**Flavobacterium johnsoniae acetyl-CoA C-acetyltransferase (Fjoh_4612)**

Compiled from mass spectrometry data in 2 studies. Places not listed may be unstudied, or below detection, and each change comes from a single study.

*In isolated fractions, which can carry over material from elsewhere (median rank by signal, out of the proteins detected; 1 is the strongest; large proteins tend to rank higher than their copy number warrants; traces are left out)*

  cultured cells, culture medium — rank 120 of 1200 (1 study)
  cultured cells, soluble fraction — rank 180 of 2400 (1 study)
  cultured cells, outer membrane — rank 320 of 1800 (1 study)